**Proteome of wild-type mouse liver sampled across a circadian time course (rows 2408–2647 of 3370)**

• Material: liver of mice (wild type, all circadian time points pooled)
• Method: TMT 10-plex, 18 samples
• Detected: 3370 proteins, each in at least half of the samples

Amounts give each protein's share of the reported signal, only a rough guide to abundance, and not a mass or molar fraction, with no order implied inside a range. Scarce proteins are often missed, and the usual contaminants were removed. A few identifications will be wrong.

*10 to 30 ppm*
Alpha-2-macroglobulin-P (A2m); Phospholipid-transporting ATPase ABCA1 (Abca1); ATP-binding cassette sub-family B member 6 (Abcb6); ATP-binding cassette sub-family G member 8 (Abcg8); Lysosomal acid phosphatase (Acp2); Disintegrin and metalloproteinase domain-containing protein 10 (Adam10); Uncharacterized aarF domain-containing protein kinase 5 (Adck5); Gamma-adducin (Add3); Adhesion G protein-coupled receptor L2 (Adgrl2); All-trans-retinol dehydrogenase [NAD(+)] ADH4 (Adh4); Afamin (Afm); AI182371 protein (AI182371); Aminoacyl tRNA synthase complex-interacting multifunctional protein 2 (Aimp2); Angiopoietin-related protein 6 (Angptl6); AP-3 complex subunit beta-1 (Ap3b1); Apolipoprotein A-IV (Apoa4); Arginine and glutamate-rich protein 1 (Arglu1); Armadillo repeat-containing protein 10 (Armc10); Arylsulfatase A (Arsa); Arylsulfatase G (Arsg); Aspartate dehydrogenase domain-containing protein (Aspdh); V-type proton ATPase 116 kDa subunit a 1 (Atp6v0a1).
V-type proton ATPase subunit G 1 (Atp6v1g1); Galactosylgalactosylxylosylprotein 3-beta-glucuronosyltransferase 3 (B3gat3); Beta-1,4 N-acetylgalactosaminyltransferase 1 (B4galnt1); Soluble calcium-activated nucleotidase 1 (Cant1); Probable cysteine--tRNA ligase, mitochondrial (Cars2); Coiled-coil domain-containing protein 167 (Ccdc167); Scavenger receptor cysteine-rich type 1 protein M130 (Cd163); CD5 antigen-like (Cd5l); Macrosialin (Cd68); CD81 antigen (Cd81); Carboxylic ester hydrolase (Ces1a); Small ribosomal subunit protein mS37 (Chchd1); CHCH domain-containing protein (Chchd10); Charged multivesicular body protein 2b (Chmp2b); Creatine kinase B-type (Ckb); Coronin-1A (Coro1a); Coronin-7 (Coro7); Cytochrome c oxidase assembly protein COX20, mitochondrial (Cox20); Cytochrome c oxidase subunit 7A2-like, mitochondrial (Cox7a2l); Cleavage and polyadenylation specificity factor subunit 7 (Cpsf7); cAMP-responsive element modulator (Crem); Cleavage stimulation factor subunit 2 (Cstf2/Cstf2t).
Di-N-acetylchitobiase (Ctbs); Carboxy-terminal domain RNA polymerase II polypeptide A small phosphatase 1 (Ctdsp1); Protein CTLA-2-alpha (Ctla2a); Cullin-1 (Cul1); NADH-cytochrome b5 reductase 1 (Cyb5r1); Cytochrome P450 2C55 (Cyp2c55); Cytochrome P450 4A12B (Cyp4a12b); Aspartate--tRNA ligase, mitochondrial (Dars2); Dynactin subunit 3 (Dctn3); ATP-dependent RNA helicase DDX18 (Ddx18); Deoxyguanosine kinase, mitochondrial (Dguok); DnaJ homolog subfamily B member 4 (Dnajb4); Deoxyribonuclease-2-alpha (Dnase2); Developmentally-regulated GTP-binding protein 1 (Drg1); Dual specificity protein phosphatase 3 (Dusp3); Dynein light chain roadblock-type 1 (Dynlrb1); Proteasome adapter and scaffold protein ECM29 (Ecpas); Enhancer of mRNA-decapping protein 4 (Edc4); EH domain-containing protein 1 (Ehd1); Eukaryotic translation initiation factor 2A (Eif2a); Translation initiation factor eIF2B subunit beta (Eif2b2); Eukaryotic translation initiation factor 3 subunit M (Eif3m).
Eukaryotic translation initiation factor 6 (Eif6); Elongin-C (Eloc); Protein 4.2 (Epb42); Epsin-1 (Epn1); Epidermal growth factor receptor substrate 15 (Eps15); Epidermal growth factor receptor substrate 15-like 1 (Eps15l1); Endoplasmic reticulum-Golgi intermediate compartment protein 3 (Ergic3); Exosome complex component MTR3 (Exosc6); Ezrin (Ezr); Glycosaminoglycan xylosylkinase (Fam20b); Phenylalanine--tRNA ligase, mitochondrial (Fars2); Fibulin-1 (Fbln1); Peptidyl-prolyl cis-trans isomerase FKBP3 (Fkbp3); Peptidyl-prolyl cis-trans isomerase FKBP5 (Fkbp5); Dimethylaniline monooxygenase [N-oxide-forming] 4 (Fmo4); Ferric-chelate reductase 1 (FRRS1); Fascin (Fscn1); Phospholemman (Fxyd1); Glutamyl-tRNA(Gln) amidotransferase subunit B, mitochondrial (Gatb); Glutamine amidotransferase-like class 1 domain-containing protein 1 (Gatd1); ATPase GET3 (Get3); GMP synthase [glutamine-hydrolyzing] (Gmps).
Golgin subfamily A member 7 (Golga7); Golgi SNAP receptor complex member 1 (Gosr1); G-rich sequence factor 1 (Grsf1); Glutathione synthetase (Gss); Glutathione S-transferase Mu 2 (Gstm2); Interferon-induced very large GTPase 1 (Gvin1); Histone H1.5 (H1-5); Non-histone chromosomal protein HMG-14 (Hmgn1); Hepatocyte nuclear factor 4-alpha (Hnf4a); Heterogeneous nuclear ribonucleoprotein H2 (Hnrnph2); Heterogeneous nuclear ribonucleoprotein H3 (Hnrnph3); Heterogeneous nuclear ribonucleoprotein L-like (Hnrnpll); Hyaluronidase-2 (Hyal2); Interferon-induced transmembrane protein 3 (Ifitm3); Insulin-like growth factor-binding protein complex acid labile subunit (Igfals); Ig lambda-1 chain C region (Iglv1); Protein ITPRID2 (Itprid2); Tyrosine-protein kinase JAK1 (Jak1); Kininogen 2 (Kng2); Laminin subunit alpha-4 (Lama4); La-related protein 4B (Larp4b); Lysocardiolipin acyltransferase 1 (Lclat1).
L-lactate dehydrogenase B chain (Ldhb); Galectin-8 (Lgals8); Legumain (Lgmn); Protein lin-7 homolog C (Lin7c); Lipoprotein lipase (Lpl); Leucine-rich repeat flightless-interacting protein 1 (Lrrfip1); U6 snRNA-associated Sm-like protein LSm8 (Lsm8); Lysozyme C-1 (Lyz1); Dual specificity mitogen-activated protein kinase kinase 3 (Map2k3); Mitogen-activated protein kinase 3 (Mapk3); MAP/microtubule affinity-regulating kinase 3 (Mark3); Malonyl-CoA-acyl carrier protein transacylase, mitochondrial (Mcat); 55 kDa erythrocyte membrane protein (Mpp1); Large ribosomal subunit protein mL40 (Mrpl40); Large ribosomal subunit protein mL42 (Mrpl42); Large ribosomal subunit protein mL44 (Mrpl44); Large ribosomal subunit protein mL63 (Mrpl57); Small ribosomal subunit protein uS14m (Mrps14); RNA-binding protein Musashi homolog 2 (Msi2); S-methyl-5'-thioadenosine phosphorylase (Mtap); Mitochondrial carrier homolog 1 (Mtch1); Mucin 16 (Muc16).
c-Myc-binding protein (Mycbp); Unconventional myosin-Ie (Myo1e); Myogenesis-regulating glycosidase (Myorg); Nucleosome assembly protein 1-like 1 (Nap1l1); Asparaginyl-tRNA synthetase (Nars2); Neutral cholesterol ester hydrolase 1 (Nceh1); NADH dehydrogenase (ubiquinone) complex I, assembly factor 6 (Ndufaf6); Neudesin (Nenf); Na(+)/H(+) exchange regulatory cofactor NHE-RF2 (Nherf2); H/ACA ribonucleoprotein complex subunit 2 (Nhp2); Nidogen-2 (Nid2); Nucleoside diphosphate kinase 3 (Nme3); Nuclear protein localization protein 4 homolog (Nploc4); NEDD8 ultimate buster 1 (Nub1); Protein numb homolog (Numb); Nucleoporin NUP35 (Nup35); UDP-N-acetylglucosamine--peptide N-acetylglucosaminyltransferase 110 kDa subunit (Ogt); Oxysterol-binding protein-related protein 8 (Osbpl8); Prolyl 4-hydroxylase subunit alpha-1 (P4ha1); Programmed cell death protein 10 (Pdcd10); Proline-, glutamic acid- and leucine-rich protein 1 (Pelp1); Xaa-Pro dipeptidase (Pepd).
Peroxisomal membrane protein PEX16 (Pex16); Phosphorylase b kinase regulatory subunit alpha, skeletal muscle isoform (Phka1); Phosphorylase b kinase regulatory subunit beta (Phkb); Phosphatidylinositol 4-kinase type 2-alpha (Pi4k2a); 5'-3' exonuclease PLD3 (Pld3); Pyridoxine-5'-phosphate oxidase (Pnpo); Protein O-glucosyltransferase 3 (Poglut3); Peptidyl-prolyl cis-trans isomerase G (Ppig); Protein phosphatase 1 regulatory subunit 7 (Ppp1r7); Lysosomal thioesterase PPT2 (Ppt2); 5'-AMP-activated protein kinase subunit gamma-1 (Prkag1); U4/U6 small nuclear ribonucleoprotein Prp31 (Prpf31); Proteasome subunit beta type-1 (Psmb1); Proteasome subunit beta type-2 (Psmb2); Proteasome subunit beta type-3 (Psmb3); 26S proteasome non-ATPase regulatory subunit 5 (Psmd5); Proteasome activator complex subunit 3 (Psme3); Prostaglandin G/H synthase 1 (Ptgs1); Glycogen phosphorylase, brain form (Pygb); KH domain-containing RNA-binding protein QKI (Qki); Glutaminyl-peptide cyclotransferase-like protein (Qpctl); Ras-related protein Rab-5B (Rab5b).
mRNA export factor (Rae1); Ran-specific GTPase-activating protein (Ranbp1); Ras-interacting protein 1 (Rasip1); RNA-binding protein 8A (Rbm8a); Retinol dehydrogenase 1 (All trans) (Rdh1); Retinol dehydrogenase 10 (Rdh10); Retinol dehydrogenase 13 (Rdh13); Retinol dehydrogenase 14 (Rdh14); Reticulophagy regulator 3 (Retreg3); Mitochondrial Rho GTPase 2 (Rhot2); E3 ubiquitin-protein ligase RNF213 (Rnf213); Retinoic acid receptor RXR-alpha (Rxra); Store-operated calcium entry-associated regulatory factor (Saraf); U4/U6.U5 tri-snRNP-associated protein 1 (Sart1); Protein transport protein Sec16B (Sec16b); Serine protease inhibitor A3N (Serpina3n/Serpina3g); Corticosteroid-binding globulin (Serpina6); Splicing factor 1 (Sf1); Splicing factor 3A subunit 3 (Sf3a3); Splicing factor 3B subunit 5 (Sf3b5); NAD-dependent protein deacetylase sirtuin-2 (Sirt2); Sodium-dependent phosphate transporter 2 (Slc20a2).
ADP/ATP translocase 1 (Slc25a4); Mitochondrial outer membrane protein SLC25A46 (Slc25a46); Proton-coupled zinc antiporter SLC30A1 (Slc30a1); UDP-N-acetylglucosamine transporter (Slc35a3); Choline transporter-like protein 1 (Slc44a1); Sodium- and chloride-dependent betaine transporter (Slc6a12); SWI/SNF complex subunit SMARCC2 (Smarcc2); SWI/SNF-related matrix-associated actin-dependent regulator of chromatin subfamily E member 1 (Smarce1); Sphingomyelin phosphodiesterase 2 (Smpd2); Synaptosomal-associated protein 47 (Snap47); U5 small nuclear ribonucleoprotein 40 kDa protein (Snrnp40); C-Jun-amino-terminal kinase-interacting protein 4 (Spag9); Squalene monooxygenase (Sqle); 3-oxo-5-alpha-steroid 4-dehydrogenase 1 (Srd5a1); Signal recognition particle 9 kDa protein (Srp9); Beta-galactoside alpha-2,6-sialyltransferase 1 (St6gal1); Signal transducer and activator of transcription 5B (Stat5b/Stat5a); Inactive C-alpha-formylglycine-generating enzyme 2 (Sumf2); Nesprin-2 (Syne2); Serine/threonine-protein kinase TAO3 (Taok3/Taok1); F-box-like/WD repeat-containing protein TBL1XR1 (Tbl1xr1/Tbl1x); Testis-expressed protein 2 (Tex2).
Mitochondrial import inner membrane translocase subunit Tim17-B (Timm17b); TLC domain-containing protein 4 (Tlcd4); Transmembrane 9 superfamily member 1 (Tm9sf1); Trimeric intracellular cation channel type B (Tmem38b); Transmembrane protein 9B (Tmem9b/Tmem9); Tenascin (Tnc); Toll-interacting protein (Tollip); Mitochondrial import receptor subunit TOM20 homolog (Tomm20); Mitochondrial tRNA-specific 2-thiouridylase 1 (Trmu); Elongation factor Ts, mitochondrial (Tsfm); Peroxisomal leader peptide-processing protease (Tysnd1); SUMO-activating enzyme subunit 2 (Uba2); Ubiquitin-conjugating enzyme E2 D3 (Ube2d3/Ube2d2); Uridine phosphorylase 2 (Upp2); Ubiquitin carboxyl-terminal hydrolase 14 (Usp14); Ubiquitin carboxyl-terminal hydrolase 9X (Usp9x); Vacuolar protein sorting-associated protein 29 (Vps29); von Willebrand factor A domain-containing protein 5A (Vwa5a); WD repeat-containing protein 37 (Wdr37); Zyxin (Zyx).